## Effect of DSG cross-linking on proteins co-purified with Phb1-ALFA from Saccharomyces cerevisiae mitochondria

Phb1 and Phb2 are inner mitochondrial membrane prohibitins that scaffold the m-AAA protease, a quality-control enzyme. Mitochondria from yeast expressing ALFA-tagged Phb1 were treated either with the cross-linker DSG or with its solvent DMSO, then lysed in detergent. Phb1-ALFA was purified with anti-ALFA beads and washed with SDS and urea. Under these washes, only covalently linked neighbours should remain bound to the bait.

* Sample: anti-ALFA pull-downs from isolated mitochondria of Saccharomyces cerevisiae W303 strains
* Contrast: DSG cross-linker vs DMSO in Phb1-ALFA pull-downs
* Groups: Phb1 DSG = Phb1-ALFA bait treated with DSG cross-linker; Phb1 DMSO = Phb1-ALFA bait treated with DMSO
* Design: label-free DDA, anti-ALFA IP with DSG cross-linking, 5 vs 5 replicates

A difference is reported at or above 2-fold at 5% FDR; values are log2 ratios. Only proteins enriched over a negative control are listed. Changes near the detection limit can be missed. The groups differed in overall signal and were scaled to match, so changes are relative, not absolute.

Of 133 proteins compared, 17 were higher and none lower in “Phb1 DSG” than in “Phb1 DMSO”.

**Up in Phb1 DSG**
gene	accession	log2_ratio	same_direction_in
PHB2	P50085	+7.3	5/5
YIL077C	P40508	+6.3	5/5
DLD1	P32891	+6.3	5/5
YTA12	P40341	+5.6	5/5
AFG3	P39925	+5.0	5/5
TIM50	Q02776	+4.7	5/5
GUT2	P32191	+4.4	5/5
YME1	P32795	+3.8	5/5
MDJ1	P35191	+3.8	5/5
NDE1	P40215	+3.7	5/5
TIM10	P87108	+3.4	5/5
CYC3	P06182	+3.2	4/4
CCP1	P00431	+2.8	5/5
MCR1	P36060	+1.6	5/5
NDI1	P32340	+1.6	5/5
COX2	P00410	+1.4	5/5

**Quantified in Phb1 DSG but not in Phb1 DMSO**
gene_name	accession	replicates_detected
MIX23	P38162	5/5

The proteins that depend on cross-linking include Phb2 and the m-AAA protease subunits Yta12 and Yta10 (the row labelled AFG3 is Yta10), as expected for the prohibitin–protease supercomplex, along with the i-AAA protease Yme1 and the import subunit Tim50. Phb1 itself is captured without cross-linker, so it is not among the cross-link-dependent rows. Several respiratory-chain enzymes, such as Nde1, Ndi1, Gut2 and Dld1, are also recovered; they reflect nearness in the membrane and do not prove direct binding.